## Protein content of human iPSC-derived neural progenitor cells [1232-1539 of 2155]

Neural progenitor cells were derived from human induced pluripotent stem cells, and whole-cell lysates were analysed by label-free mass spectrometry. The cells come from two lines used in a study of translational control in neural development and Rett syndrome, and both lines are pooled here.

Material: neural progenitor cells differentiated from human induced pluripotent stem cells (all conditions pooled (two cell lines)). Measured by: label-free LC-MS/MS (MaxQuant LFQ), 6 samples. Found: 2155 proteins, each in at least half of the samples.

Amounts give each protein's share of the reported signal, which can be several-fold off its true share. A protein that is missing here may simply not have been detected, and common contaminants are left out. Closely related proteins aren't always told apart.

ZRANB2	35 ppm
PLCG1	35 ppm
SON	35 ppm
MTCH2	35 ppm, seen in 5 of 6
SEPTIN6	35 ppm, seen in 4 of 6
GGCT	35 ppm
COPS2	35 ppm, seen in 5 of 6
APRT	35 ppm
TOMM20	35 ppm, seen in 4 of 6
COMT	35 ppm
RBM8A	35 ppm, seen in 5 of 6
ACBD7	35 ppm, seen in 5 of 6
HDGFL2	35 ppm
TMED9	34 ppm, seen in 4 of 6
PRKAR2B	34 ppm
NDUFA4	34 ppm
FDXR	34 ppm
PRKAR1A	34 ppm
PCNP	34 ppm
GLDC	34 ppm
RNF2	34 ppm
EEA1	34 ppm
AFDN	34 ppm
VGF	34 ppm
ASNS	34 ppm
ABI2	34 ppm
DAZAP1	34 ppm
ATXN2L	34 ppm
TYMS	33 ppm, seen in 4 of 6
SH3GLB2	33 ppm
AP2M1	33 ppm
EPPK1	33 ppm
DCLK1	33 ppm
COX7A2	33 ppm, seen in 4 of 6
COPS8	33 ppm
PRPF6	33 ppm
STT3B	33 ppm
FGF2	33 ppm
CARM1	33 ppm, seen in 5 of 6
PMPCB	33 ppm, seen in 5 of 6
XRN2	33 ppm
SLC25A13	33 ppm, seen in 5 of 6
PFKM	33 ppm, seen in 5 of 6
NAPA	32 ppm
NUCB2	32 ppm
GLRX5	32 ppm
MAP7D1	32 ppm
CHLSN	32 ppm
PPP4C	32 ppm, seen in 5 of 6
MPDU1	32 ppm
IARS2	32 ppm
GNG2	32 ppm
STX7	32 ppm, seen in 5 of 6
ELAVL3	32 ppm
ANXA7	32 ppm
SUCLG2	32 ppm
ATP6V1F	32 ppm
TPM2	32 ppm, seen in 5 of 6
RRBP1	31 ppm
UQCRB	31 ppm, seen in 5 of 6
SMC2	31 ppm
TMEM43	31 ppm, seen in 5 of 6
SRP72	31 ppm
CMBL	31 ppm
CHMP5	31 ppm
SCFD1	31 ppm, seen in 5 of 6
PREPL	31 ppm
SEPTIN3	31 ppm
AHCYL2/AHCYL1	31 ppm, seen in 5 of 6
NR2E1	31 ppm
MAP1S	30 ppm, seen in 5 of 6
ERO1A	30 ppm
MTCL3	30 ppm, seen in 5 of 6
IGF2R	30 ppm
TCOF1	30 ppm
AIMP2	30 ppm, seen in 5 of 6
TOMM40	30 ppm
MT1X/MT1G/MT2A/…	30 ppm
PARVA	30 ppm, seen in 5 of 6
WDR18	29 ppm
CDV3	29 ppm, seen in 5 of 6
EEF1A2	29 ppm
AGPS	29 ppm
OXSR1	29 ppm
GAR1	29 ppm
C12orf57	29 ppm
NCSTN	29 ppm
GTPBP1	29 ppm
CCAR1	29 ppm
NUDCD2	29 ppm
MAT2B	29 ppm
IK	29 ppm
HAGH	29 ppm
SRGAP1/SRGAP2/SRGAP2B/…	28 ppm
GPS1	28 ppm
PPP2R5C/PPP2R5D	28 ppm
BCLAF1	28 ppm
COL14A1	28 ppm
LSM14A	28 ppm
RPL37	28 ppm, seen in 5 of 6
PAIP1	28 ppm
SLIRP	28 ppm
HSPA13	28 ppm
NCBP2	28 ppm
NNT	28 ppm
DHCR24	28 ppm, seen in 4 of 6
CAP2	28 ppm
ELOB	28 ppm
ITGB8	28 ppm, seen in 5 of 6
NSUN2	28 ppm
KIF11	28 ppm, seen in 5 of 6
UBR4	28 ppm, seen in 5 of 6
CEP170	28 ppm
METAP1	27 ppm
ALDH9A1	27 ppm
RRP1B	27 ppm
USP9X	27 ppm
TMEM33	27 ppm, seen in 5 of 6
TNKS1BP1	27 ppm
NUP133	27 ppm, seen in 4 of 6
DCX	27 ppm
PHYHIPL	27 ppm
HINT2	27 ppm, seen in 5 of 6
PPP6C	27 ppm
NIT2	27 ppm
RECQL	27 ppm, seen in 5 of 6
CBS	27 ppm
STAT3	27 ppm, seen in 4 of 6
SARM1	27 ppm
FKBP8	27 ppm, seen in 5 of 6
PNP	27 ppm
CSNK2A2	27 ppm
ACYP1	27 ppm
FBLL1	27 ppm, seen in 5 of 6
GLIPR2	27 ppm, seen in 5 of 6
NME1	27 ppm, seen in 3 of 6
NDUFA13	27 ppm
SALL1	27 ppm
SCARB2	27 ppm
NIT1	27 ppm
NUP214	26 ppm
PRPH	26 ppm, seen in 5 of 6
RBM10	26 ppm
KIF21A	26 ppm, seen in 5 of 6
PCBD1	26 ppm, seen in 4 of 6
SORBS2	26 ppm, seen in 3 of 6
GNB4	26 ppm
CPSF2	26 ppm, seen in 5 of 6
PTK7	26 ppm
LAMTOR1	26 ppm, seen in 5 of 6
LZIC	26 ppm
AKR7A2	26 ppm, seen in 5 of 6
FTH1	26 ppm
SYAP1	26 ppm
ELAVL2	25 ppm, seen in 5 of 6
PMVK	25 ppm
CDH2	25 ppm
SART1	25 ppm
PYCR2	25 ppm
LTA4H	25 ppm, seen in 4 of 6
TOMM22	25 ppm, seen in 5 of 6
NENF	25 ppm
EHD1	25 ppm
MTA3	25 ppm
BUD31	25 ppm
HSPB1	25 ppm
NCKAP1	25 ppm, seen in 5 of 6
SLC25A12	25 ppm, seen in 5 of 6
AK4	25 ppm
TERF2IP	25 ppm
UBXN7	24 ppm
HTATSF1	24 ppm
MAP4K4	24 ppm
RRS1	24 ppm
LIMA1	24 ppm
PLAA	24 ppm, seen in 4 of 6
TMOD3	24 ppm, seen in 5 of 6
EIF5B	24 ppm
VPS29	24 ppm
PRPF31	24 ppm
EMC1	24 ppm, seen in 5 of 6
TIMM13	24 ppm
DCTPP1	24 ppm, seen in 5 of 6
DRAP1	24 ppm
ZNF765	24 ppm
FKBP9	24 ppm
HSPA12B	24 ppm, seen in 5 of 6
SRGAP3	24 ppm
HSPA4L	24 ppm, seen in 5 of 6
PPP1CC	24 ppm, seen in 5 of 6
TMA16	24 ppm
YKT6	24 ppm, seen in 5 of 6
SREK1	24 ppm
CIAPIN1	24 ppm, seen in 4 of 6
MTA2	24 ppm, seen in 5 of 6
P3H1	23 ppm, seen in 5 of 6
SRPRA	23 ppm, seen in 3 of 6
LETM1	23 ppm
STUB1	23 ppm, seen in 5 of 6
DIABLO	23 ppm
SMARCB1	23 ppm
KDM1A	23 ppm
PAPSS1	23 ppm, seen in 5 of 6
DNAH2	23 ppm
STX12	23 ppm
DDX42	23 ppm, seen in 5 of 6
PRPF38A	23 ppm, seen in 5 of 6
MVD	23 ppm
GET3	23 ppm
NAT10	23 ppm, seen in 5 of 6
PELP1	23 ppm
PEPD	23 ppm
SELENOF	23 ppm
PDXK	23 ppm
CTPS2	23 ppm, seen in 5 of 6
AP3D1	23 ppm, seen in 5 of 6
EHD4	23 ppm
RAB8B	23 ppm, seen in 4 of 6
TEX10	23 ppm
CRYZ	23 ppm
CLIP2	23 ppm
EDC4	22 ppm
RPE	22 ppm
VAPB	22 ppm, seen in 5 of 6
ALDH6A1	22 ppm, seen in 4 of 6
CLASP1	22 ppm, seen in 5 of 6
UBE2O	22 ppm, seen in 5 of 6
RAB22A	22 ppm, seen in 5 of 6
PRPF4	22 ppm, seen in 5 of 6
FMR1	22 ppm
SCRIB	22 ppm
RIC8A	22 ppm, seen in 5 of 6
SOD2	22 ppm
COX6C	22 ppm, seen in 5 of 6
IVNS1ABP	22 ppm, seen in 5 of 6
TWF2	22 ppm, seen in 5 of 6
RNPEP	22 ppm, seen in 5 of 6
NDUFB10	22 ppm
UBE2S	22 ppm, seen in 5 of 6
ABCD3	22 ppm, seen in 5 of 6
UCHL3	22 ppm
NXN	21 ppm
LSM4	21 ppm, seen in 4 of 6
GATD3	21 ppm
OGDH	21 ppm
MTREX	21 ppm
RBM26	21 ppm
PPP1R8	21 ppm
PPP2R5E	21 ppm, seen in 5 of 6
VASP	21 ppm
FLII	21 ppm
ZCCHC3	21 ppm
NUDT2	21 ppm
ZNF512	21 ppm, seen in 4 of 6
SRR	21 ppm, seen in 5 of 6
SUCLG1	21 ppm
IMPA1	21 ppm
GPRIN1	21 ppm, seen in 4 of 6
CTNNBL1	21 ppm
BCAP31	21 ppm, seen in 4 of 6
RALA/RALB	21 ppm
LGALS1	21 ppm
ARF5	21 ppm
TOLLIP	21 ppm
UBLCP1	21 ppm
THYN1	20 ppm, seen in 5 of 6
CCDC6	20 ppm, seen in 4 of 6
CXADR	20 ppm, seen in 5 of 6
PRAF2	20 ppm, seen in 4 of 6
RBM42	20 ppm
HCFC1	20 ppm, seen in 5 of 6
AFG3L2	20 ppm, seen in 5 of 6
KIF1A	20 ppm, seen in 5 of 6
ARHGAP1	20 ppm, seen in 5 of 6
RPA3	20 ppm
PPM1E	20 ppm
GEMIN5	20 ppm
REXO2	20 ppm, seen in 5 of 6
IVD	20 ppm, seen in 3 of 6
MTDH	20 ppm, seen in 5 of 6
PWP1	20 ppm
NRBP1	20 ppm
GRSF1	20 ppm
LIMS1/LIMS3/LIMS2	20 ppm, seen in 5 of 6
DFFA	20 ppm
ATAT1	20 ppm
TBCE	20 ppm
GALNT2	20 ppm, seen in 4 of 6
NDUFS6	20 ppm
MAGED2	20 ppm, seen in 5 of 6
KHDRBS3	19 ppm, seen in 3 of 6
TIMM8A	19 ppm
NCOA5	19 ppm
CLASP2	19 ppm, seen in 5 of 6
CD81	19 ppm, seen in 4 of 6
SNAPIN	19 ppm
GIGYF2	19 ppm
COX20	19 ppm, seen in 4 of 6
LYPLA1	19 ppm, seen in 4 of 6
PRRC1	19 ppm
PLBD2	19 ppm
ABHD14A/ACY1	19 ppm, seen in 4 of 6
HSDL1	19 ppm, seen in 5 of 6
PPAT	19 ppm, seen in 5 of 6
HDGFL3	19 ppm
SEC61B	19 ppm, seen in 4 of 6
STAU1	19 ppm, seen in 4 of 6
MYBBP1A	19 ppm